# SAUSA300_1186 YlbF family regulator in Staphylococcus aureus [A0A0H2XGQ0]

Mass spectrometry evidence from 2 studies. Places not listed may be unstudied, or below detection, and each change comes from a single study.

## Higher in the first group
• 6 µM L15 (5 h) vs DMSO, in Staphylococcus aureus USA300 Lac (JE2) cells: 1.8x (n=4)

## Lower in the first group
• 6 h vs 3 h of growth, in cells of Staphylococcus aureus USA300 LAC grown in TSB: 1.8x (n=4)
• 16 h vs 3 h of growth, in cells of Staphylococcus aureus USA300 LAC grown in TSB: 3.9x (n=4)